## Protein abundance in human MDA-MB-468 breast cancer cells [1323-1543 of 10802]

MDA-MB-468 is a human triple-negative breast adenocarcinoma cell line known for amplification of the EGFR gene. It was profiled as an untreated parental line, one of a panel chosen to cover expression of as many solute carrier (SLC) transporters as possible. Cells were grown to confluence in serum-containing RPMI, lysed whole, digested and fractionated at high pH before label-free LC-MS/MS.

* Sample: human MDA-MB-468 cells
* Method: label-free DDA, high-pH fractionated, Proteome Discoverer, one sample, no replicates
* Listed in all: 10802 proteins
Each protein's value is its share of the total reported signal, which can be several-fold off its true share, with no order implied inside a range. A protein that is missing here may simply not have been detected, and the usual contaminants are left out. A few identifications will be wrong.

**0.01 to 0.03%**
* ACAD9
* ADI1
* AGPS
* AK1
* ALDH5A1
* ALDH6A1
* ANGEL2
* AP1G1
* AP1M2
* AP2A2
* AP3M1
* APC
* AQR
* ARFGAP2
* ARID1A
* ARMC6
* ATP1B3
* BAIAP2
* BCKDHA
* BMS1
* BOLA2
* BTF3L4
* CAB39
* CAP2
* CBX5
* CC2D1A
* CD151
* CDC73
* CELF1
* CENPF
* CHLSN
* CLASP1
* CLPP
* CMAS
* COPS2
* COPS6
* CPNE1
* CSNK1A1
* CSNK2A2
* CTSC
* CUL4A
* CUL5
* CYB5A
* CYBA
* DBI
* DBT
* DENR
* DIAPH2
* DIDO1
* DIS3
* DNAJC2
* DNPH1
* EDC4
* EEF1E1
* EEFSEC
* EIF2B3
* EIF4A2
* EIF4E
* EML2
* ESRP1
* EXOC3
* EXOC7
* EXOSC10
* FDXR
* FERMT2
* FKBP1A
* FLOT1
* FXR1
* GALNT7
* GATAD2B
* GCLC
* GFM1
* GIGYF2
* GLOD4
* GLS
* GMPPA
* GNAI3
* GNL3
* GNPDA1
* GOLGA2
* GOPC
* GPD1L
* GPS1
* GTF3C1
* H1-0
* H1-1
* HACL1
* HEATR1
* HEXB
* HNRNPLL
* HOOK1
* HSDL2
* HSPBP1
* IGF2BP3
* IRF2BP2
* JPT1
* KIF11
* KIN
* KLC1
* LIG1
* LPCAT2
* LPP
* LRRC40
* LSM14A
* LSR
* LXN
* LYPLA2
* MACROH2A2
* MANF
* MAP1S
* MAVS
* MCCC2
* METAP1
* MOGS
* MPRIP
* MRPL12
* MRPS22
* MRTO4
* MTAP
* MVD
* MYG1
* NAA50
* NAP1L4
* NAXE
* NCOR2
* NDC80
* NDUFA10
* NIBAN1
* NIPBL
* NMT1
* NUCKS1
* NUP107
* NUP85
* OCRL
* OGA
* PAK1IP1
* PALLD
* PDCD4
* PDIA5
* PFAS
* PFDN2
* PIGT
* PITHD1
* PLS1
* PMPCA
* POLR1A
* PPFIA1
* PPID
* PRP4K
* PRPF4
* PSIP1
* PSMD8
* PSMF1
* PSMG2
* PSPC1
* PTPN1
* PTPN2
* PTPRF
* QPRT
* RAB12
* RAB18
* RAB2A
* RBM26
* RDH11
* RDX
* RELA
* REPS1
* RPUSD2
* RTKN
* RTRAF
* RUFY1
* S100P
* SAFB
* SAFB2
* SART3
* SCFD1
* SCYL1
* SEC13
* SEC23IP
* SGTA
* SH3PXD2B
* SHTN1
* SIN3A
* SKP1
* SLC1A5
* SLC2A1
* SNX5
* SPEN
* SPR
* SQSTM1
* SRP54
* STRN
* TAPBP
* TBCB
* TIMM44
* TK1
* TKFC
* TMED7
* TOP2B
* TOR1AIP1
* TPMT
* TRA2B
* TRIP6
* TRRAP
* TTC1
* UBA3
* UBE4A
* UBR5
* UBTF
* UCHL3
* UGDH
* UPP1
* UTRN
* VAPB
* VAT1
* VPS29
* WAPL
* YES1
* YLPM1
* YTHDC2
* ZPR1